# WDR18 – WD repeat-containing protein 18 in Homo sapiens (entries 1 to 262 of 787)

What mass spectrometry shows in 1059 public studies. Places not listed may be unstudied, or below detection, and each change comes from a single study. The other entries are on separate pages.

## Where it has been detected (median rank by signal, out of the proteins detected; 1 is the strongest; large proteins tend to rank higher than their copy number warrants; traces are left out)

* CHP-212 cells; #380 of 1900 (1 study)
* IMR-90 cells; #770 of 7500 (1 study)
* cortical plate; #500 of 2600 (1 study)
* HEK293 Flp-In cells; #980 of 8400 (1 study)
* MFM223 and MDA-MB-231 cells; #890 of 6900 (1 study)
* QBI-293 cells; #890 of 7000 (1 study)
* VL-17A cells; #860 of 6100 (1 study)
* pluripotent stem cells; #830 of 5600 (1 study)
* neural stem cells; #1000 of 8400 (2 studies, 660 to 1400)
* Flp-In 293 cells; #1000 of 7700 (1 study)
* giant cell tumor of bone cells; #960 of 7000 (1 study)
* embryonic stem cells; #970 of 7100 (6 studies, 710 to 1800)
* A2780 cells; #1000 of 7300 (3 studies, 770 to 1200)
* pancreatic cancer cells; #960 of 6300 (3 studies, 830 to 3400)
* T-REx-293 cells; #1000 of 7100 (2 studies, 880 to 1200)
* induced pluripotent stem cells; #1000 of 7000 (20 studies, middle half 860 to 1300)
* N/TERT-1 keratinocytes; #1000 of 6900 (1 study)
* ventricular zone; #640 of 2600 (1 study)
* RH36 cells; #830 of 4300 (1 study)
* skin tumor; #1000 of 6500 (1 study)
* trophectoderm-like cells; #1200 of 8600 (1 study)
* HMC3 cells; #1100 of 8100 (2 studies, 760 to 1500)
* OV231 cells; #1100 of 7200 (1 study)
* hESC-derived organoids; #1100 of 7200 (1 study)
* stem cell-derived islets; #910 of 4700 (1 study)
* diffuse intrinsic pontine glioma cells; #680 of 2600 (1 study)
* limbal epithelial stem cells; #850 of 4100 (1 study)
* KYSE-270 cells; #1200 of 8300 (1 study)
* H9 embryonic stem cells; #910 of 4600 (1 study)
* HAP1 cells; #1100 of 7000 (12 studies, middle half 1000 to 1500)
* proximal tubular epithelial cells; #1100 of 6400 (1 study)
* HSC-6 cells; #800 of 3200 (1 study)
* SCC-25 cells; #810 of 3300 (1 study)
* differentiated neurons; #810 of 3200 (1 study)
* iPSC-derived cardiac cells; #1200 of 6800 (1 study)
* PEO1 cells; #1100 of 6300 (1 study)
* induced hepatocytes; #1100 of 5900 (1 study)
* neurons; #1100 of 5800 (1 study)
* differentiated neural progenitor cells; #1200 of 5900 (1 study)
* RD cells; #1300 of 7700 (2 studies, 830 to 1800)
* 1321N1 cells; #1600 of 11000 (1 study)
* SEM cells; #1400 of 8100 (1 study)
* mobilized peripheral blood CD34+ cells; #1400 of 8300 (1 study)
* prostate cancer cells; #1400 of 8400 (2 studies, 1100 to 1700)
* MIA PaCa-2 cells; #1200 of 5600 (10 studies, middle half 980 to 1500)
* MDA-MB-435 cells; #690 of 2000 (1 study)
* double-positive cells; #1200 of 5800 (1 study)
* SK-MEL-2 cells; #1300 of 6600 (1 study)
* SH-SY5Y cells; #1300 of 7100 (15 studies, middle half 1100 to 1600)
* DU145 cells; #1200 of 6200 (2 studies, 1100 to 1300)
* brain organoids (Homo sapiens with Oropouche virus); #1100 of 5200 (1 study)
* neural progenitor cells; #1200 of 5700 (5 studies, 390 to 1300)
* 1411H cells; #710 of 2100 (1 study)
* hCMEC/D3 cells; #1200 of 5500 (2 studies, 300 to 2000)
* osteosarcoma cells; #1300 of 7100 (1 study)
* SCaBER cells; #1200 of 5400 (1 study)
* PSN1 cells; #1500 of 8900 (1 study)
* lymphoma cell lines; #1500 of 9100 (1 study)
* SaOS-2 cells; #1200 of 5400 (2 studies, 460 to 1900)
* cancer cell lines; #1300 of 6900 (2 studies, 1200 to 1500)
* patient-derived glioblastoma cells; #1000 of 4100 (1 study)
* placental villi (Homo sapiens with Zika virus); #920 of 3200 (1 study)
* AML cells; #1200 of 5800 (4 studies, 1100 to 2100)
* KM12C cells; #1300 of 6800 (1 study)
* HEK293T cells (Homo sapiens with Severe acute respiratory syndrome coronavirus 2); #1200 of 5200 (1 study)
* RS4;11 cells; #1300 of 5800 (1 study)
* HEK293 cells; #1300 of 5900 (48 studies, middle half 940 to 1500)
* OVCAR-3 cells; #1500 of 8700 (2 studies, 1100 to 2000)
* medulloblastoma tumor; #1500 of 8300 (1 study)
* SW1463 cells; #1500 of 8600 (1 study)
* TIG-3 cells; #1400 of 6700 (1 study)
* NIH:OVCAR-3 cells; #1200 of 4900 (1 study)
* KURAMOCHI cells; #1200 of 5100 (1 study)
* NCI-H23 cells; #1200 of 5400 (2 studies, 1000 to 1400)
* leukemic stem/progenitor cells; #1500 of 7800 (1 study)
* EA.hy926 cells; #1500 of 7900 (2 studies, 1200 to 1800)
* prostate tumor orthograft (Homo sapiens with Mus musculus); #910 of 3000 (1 study)
* iPSC-derived cardioids; #1100 of 4600 (1 study)
* KM12SM cells; #1400 of 6700 (1 study)
* LUHMES cells; #1200 of 4700 (2 studies, 1000 to 1300)
* SK-N-SH cells; #990 of 3300 (1 study)
* MEG-01 cells; #1500 of 7300 (2 studies, 1400 to 1600)
* OMM2.3 cells; #1000 of 3300 (1 study)
* NT2 cells; #1400 of 6100 (2 studies, 1200 to 1500)
* OCI cells; #940 of 2900 (1 study)
* H460 cells; #1200 of 4800 (2 studies)
* JeKo-1 cells; #1300 of 5500 (1 study)
* neural stem cell spheroids; #910 of 2600 (1 study)
* ML-2 cells; #1400 of 5800 (1 study)
* MD55A3 cells; #1600 of 7700 (1 study)
* SK-N-BE(2) cells (Homo sapiens with Human alphaherpesvirus 3); #1300 of 5600 (1 study)
* EGI-1 cells; #1400 of 5800 (1 study)
* induced neurons; #1400 of 5900 (5 studies, 480 to 2100)
* SK-MEL-147 cells; #1600 of 8000 (1 study)
* trophoblast stem cells; #1300 of 5200 (2 studies, 1200 to 1500)
* AC16 cells; #1500 of 6500 (2 studies, 1300 to 1600)
* H1792 cells; #980 of 2900 (1 study)
* medulloblastoma; #1600 of 7700 (2 studies, 1500 to 1800)
* acute myeloid leukemia cells; #1200 of 4300 (1 study)
* AML blasts; #1400 of 5800 (2 studies, 1100 to 1700)
* iPSC-derived cardiomyocytes; #1400 of 6000 (7 studies, 880 to 2100)
* OV81.2 cells; #1600 of 7200 (1 study)
* endothelial colony forming cells; #1700 of 8300 (1 study)
* iPSC-derived myoblasts; #1400 of 5700 (1 study)
* KM12L4a cells; #1400 of 5600 (1 study)
* OCI-AML5 cells; #1400 of 5900 (1 study)
* iPSC-derived podocytes; #1100 of 3400 (1 study)
* iPSC-derived cardiomyocyte differentiation culture; #1200 of 4400 (1 study)
* LX-2 cells; #1600 of 7300 (2 studies, 1300 to 1900)
* SK-N-SH cells (Homo sapiens with Japanese encephalitis virus); #1100 of 3200 (1 study)
* cardiac microtissue; #1100 of 3300 (1 study)
* ES-2 cells; #1300 of 4800 (1 study)
* KM12 cells; #1400 of 5500 (2 studies)
* SK-N-SH cells (Homo sapiens with West Nile virus); #1100 of 3200 (1 study)
* NT2-D1 cells; #1300 of 4800 (1 study)
* NCI-H929 cells; #1700 of 8500 (1 study)
* Huh7 cells (Homo sapiens with SARS coronavirus); #1500 of 6500 (1 study)
* telencephalic organoids; #1500 of 5900 (1 study)
* NCI-H1975 cells; #1400 of 5500 (2 studies)
* SU.86.86 cells; #1700 of 7900 (1 study)
* LNCaP AI cells; #1600 of 6700 (1 study)
* imBMEP-A cells; #1100 of 3500 (1 study)
* HEK293T cells; #1400 of 5500 (42 studies, middle half 1100 to 1700)
* Huh7 xenograft tumor (Homo sapiens with Mus musculus); #1300 of 4400 (1 study)
* IGROV1 cells; #1400 of 5200 (1 study)
* SW480 and SW620 cells; #1200 of 3700 (1 study)
* astrocytes; #1200 of 4000 (3 studies, 1000 to 1500)
* Flp-In T-REx 293 cells; #1800 of 8300 (1 study)
* iPS cells; #1100 of 3400 (5 studies, 890 to 1300)
* A375 cells; #1500 of 6000 (13 studies, middle half 1200 to 1900)
* BLM cells; #1700 of 7700 (1 study)
* iPSC-derived astrocytes; #1600 of 6800 (4 studies, 1300 to 2100)
* H441 cells; #1700 of 7600 (3 studies, 1400 to 1800)
* CD34+ hematopoietic stem/progenitor cells; #1600 of 7000 (1 study)
* CD8+ CAR-T cells; #1600 of 6400 (1 study)
* Ewing sarcoma xenograft tumors (Homo sapiens with Mus musculus); #1500 of 5600 (1 study)
* cultured cancer cells; #1800 of 8300 (1 study)
* stem cell-derived cerebral organoids; #1500 of 5600 (1 study)
* BT40 cells; #1300 of 4600 (1 study)
* CaOV3 cells; #1400 of 5000 (1 study)
* SW480 cells; #1600 of 6700 (8 studies, middle half 1300 to 2200)
* astrocytes (Homo sapiens with Human immunodeficiency virus 1 with Severe acute respiratory syndrome coronavirus 2); #1500 of 5600 (1 study)
* HT-1080 cells; #1400 of 5000 (5 studies, 1000 to 2000)
* ChiPS4 cells; #1200 of 3900 (1 study)
* iPSC-derived dopaminergic neurons; #1800 of 8800 (1 study)
* CD4+ CAR-T cells; #1400 of 5100 (1 study)
* Ramos cells; #1500 of 5500 (4 studies, 1300 to 1700)
* iPSC-derived retinal pigment epithelium; #1700 of 7600 (1 study)
* HK-2 cells (Homo sapiens with Severe acute respiratory syndrome coronavirus 2); #1300 of 4300 (1 study)
* A1847 cells; #1300 of 4400 (1 study)
* HepG2 cells; #1500 of 5800 (21 studies, middle half 1300 to 1900)
* K562 cells; #1500 of 5900 (23 studies, middle half 1400 to 2100)
* A549-ACE2 cells (Homo sapiens with Severe acute respiratory syndrome coronavirus 2); #1500 of 5700 (3 studies, 1400 to 1500)
* cholangiocytes; #1800 of 7500 (1 study)
* A549-ACE2 cells; #1500 of 5700 (3 studies, 1400 to 1600)
* SK-N-BE(2) cells; #1600 of 6600 (2 studies, 1400 to 1900)
* epithelial cells; #1100 of 2900 (1 study)
* OPM-2 cells; #1800 of 8100 (1 study)
* A549 cells (Homo sapiens with Influenza B virus); #1500 of 5300 (1 study)
* EBC-1 cells; #1700 of 7100 (1 study)
* A549 cells (Homo sapiens with Influenza A virus); #1900 of 8600 (3 studies, 660 to 2100)
* ACH-3P cells; #1000 of 2600 (1 study)
* SD-1 cells; #1500 of 5700 (1 study)
* iPSC-derived midbrain progenitor cells; #1700 of 6700 (1 study)
* urothelial cells (Homo sapiens with BK polyomavirus); #1800 of 7500 (1 study)
* lung adenocarcinoma cells; #1700 of 7100 (2 studies, 800 to 2700)
* cancer-associated fibroblasts; #1700 of 6700 (2 studies)
* A375R cells; #1600 of 5600 (1 study)
* VCaP cells; #1600 of 6300 (2 studies, 1400 to 1800)
* AGS cells; #1500 of 5300 (3 studies, 1400 to 1800)
* neuroblastoma cells; #1100 of 2700 (2 studies, 890 to 1300)
* AMO-1 cells; #1300 of 3900 (2 studies, 1100 to 1500)
* pancreatic stellate cells; #1400 of 4200 (1 study)
* A431/CCKBR cells; #1200 of 3500 (1 study)
* U1 cells (Homo sapiens with Human immunodeficiency virus 1); #1700 of 6400 (1 study)
* N/TERT keratinocytes; #1400 of 4700 (1 study)
* CuFi-5 cells; #1300 of 3700 (1 study)
* SW620 cells; #1700 of 6700 (4 studies, 1200 to 2800)
* A549-ACE2 cells (Homo sapiens with Severe acute respiratory syndrome-related coronavirus); #1600 of 5700 (1 study)
* RD cells (Homo sapiens with Enterovirus A71); #1100 of 2600 (1 study)
* NB1 cells; #1900 of 8300 (2 studies, 1900 to 2000)
* A549 cells (Homo sapiens with Human adenovirus C serotype 5); #1600 of 5600 (1 study)
* MelJuSo cells; #1500 of 5000 (2 studies, 1200 to 1800)
* astrocytes (Homo sapiens with Severe acute respiratory syndrome coronavirus 2); #1600 of 5600 (1 study)
* SIG-M5 cells; #1600 of 5800 (1 study)
* OVSAHO cells; #1500 of 5000 (1 study)
* HEL cells; #1600 of 5500 (1 study)
* HEL92.1.7 cells; #1600 of 5800 (1 study)
* low-grade serous ovarian cancer cells; #1200 of 3400 (1 study)
* 293T cells (Homo sapiens with Severe acute respiratory syndrome coronavirus 2); #1900 of 7600 (1 study)
* HaCaT cells; #1500 of 4900 (6 studies, 690 to 4000)
* CD4+ T cells; #1900 of 7700 (3 studies, 580 to 2400)
* colon organoids; #1900 of 7500 (1 study)
* jejunal enteroids; #1800 of 6700 (1 study)
* pancreatic duct-like organoids; #1600 of 5200 (2 studies, 1500 to 1600)
* PL-21 cells; #1700 of 5700 (1 study)
* lung microvascular endothelial cells; #1500 of 4600 (1 study)
* Huh7 cells (Homo sapiens with Severe acute respiratory syndrome coronavirus 2); #1700 of 5900 (2 studies, 1300 to 2100)
* Hs 578T cells; #1700 of 5600 (2 studies, 1300 to 2000)
* HSMM-C3 cells; #1400 of 4100 (1 study)
* KG-1a cells; #1700 of 6000 (1 study)
* MCF7 and T47D cells; #1900 of 7400 (1 study)
* Huh7 cells (Homo sapiens with MERS coronavirus); #1800 of 6900 (1 study)
* neuroepithelial stem cells; #1300 of 3200 (1 study)
* SET-2 cells; #1700 of 5900 (1 study)
* LPS141 cells; #1800 of 6600 (1 study)
* Merkel cell carcinoma xenograft tumor (Homo sapiens with Mus musculus); #2300 of 11000 (1 study)
* HPAF-II cells; #1600 of 4900 (1 study)
* testis; #1700 of 5700 (1 study)
* OCI-AML2 cells; #1600 of 5200 (2 studies, 1600 to 1700)
* GP2d cells; #1800 of 6200 (1 study)
* MM.1S cells; #1700 of 5600 (8 studies, middle half 1300 to 2000)
* KG-1 cells; #1700 of 6000 (1 study)
* HBLAK cells; #1100 of 2400 (1 study)
* hTERT RPE-1 cells; #1900 of 7100 (3 studies, 1800 to 2600)
* Huh7 cells; #1900 of 7200 (11 studies, middle half 1400 to 2100)
* MO3.13 cells; #920 of 1700 (3 studies, 440 to 1200)
* bladder cancer cell lines; #1600 of 4900 (1 study)
* K029A cells; #1800 of 6600 (1 study)
* midbrain organoids; #1500 of 4400 (2 studies, 1300 to 1700)
* MCF10A cells; #1700 of 5600 (9 studies, middle half 1100 to 2000)
* DKFZ-BT40 cells; #1700 of 5600 (1 study)
* peripheral blood AML blasts; #1700 of 5500 (1 study)
* Purkinje cells; #1300 of 3400 (1 study)
* SKM-1 cells; #1800 of 6000 (1 study)
* iPSC-derived endothelial cells; #1900 of 6700 (1 study)
* H1299 cells; #1900 of 7300 (3 studies, 1100 to 4600)
* U-87 MG cells; #2000 of 7400 (3 studies, 1300 to 2200)
* NBL-S cells; #1400 of 3900 (1 study)
* SCC13 cells; #1500 of 4400 (1 study)
* PLB-985 cells; #1800 of 5900 (1 study)
* gastric cancer cell lines; #2000 of 7500 (1 study)
* A673 cells; #1800 of 5900 (2 studies, 1300 to 2200)
* T24 cells; #1800 of 5700 (3 studies, 1200 to 2300)
* LP-1 cells; #2100 of 8100 (1 study)
* valve interstitial cells; #2000 of 7600 (1 study)
* NCI-H660 cells; #2300 of 9500 (1 study)
* RKO cells; #1700 of 5200 (9 studies, middle half 1600 to 2200)
* peripheral blood leukemia cells; #1800 of 5600 (3 studies, 1600 to 1900)
* HL-60 cells; #1700 of 5500 (4 studies, 880 to 2300)
* THP-1 cells; #1800 of 5900 (13 studies, middle half 1500 to 2300)
* tumor pericytes; #1700 of 5600 (1 study)
* CD8+ T cells; #1300 of 2900 (1 study)
* A549 cells; #1900 of 6400 (25 studies, middle half 1500 to 2200)
* naive pluripotent stem cells; #1500 of 4300 (1 study)
* brain microvascular endothelial cells; #1600 of 4900 (5 studies, 1400 to 2400)
* bone marrow plasma cells; #1700 of 4900 (2 studies, 1600 to 1700)
* podocytes; #1300 of 2900 (1 study)
* brain endothelial cells; #2200 of 8500 (1 study)
* THP-1 cells (Homo sapiens with Semliki Forest virus); #1700 of 4900 (1 study)
* 22Rv1 cells; #1700 of 5100 (8 studies, middle half 970 to 1800)
* pluripotent stem cell-derived neurons; #1500 of 4100 (1 study)
* EOL-1 cells; #1800 of 5900 (1 study)
* ME-1 cells; #1800 of 5800 (1 study)
* hematopoietic stem cells; #1400 of 3500 (1 study)
* MCF-7 cells; #1700 of 4800 (28 studies, middle half 1400 to 2100)
* LS1034 cells; #2100 of 7900 (1 study)
* cardiac endothelial cells; #2200 of 8400 (1 study)
* LNCaP cells; #1900 of 6000 (7 studies, 1300 to 2700)
* LS174T cells; #1600 of 4700 (2 studies, 1600 to 1700)
* iPSC-derived neurons; #2000 of 6800 (6 studies, 1300 to 3800)
* U2OS cells; #1700 of 5000 (19 studies, middle half 1300 to 2000)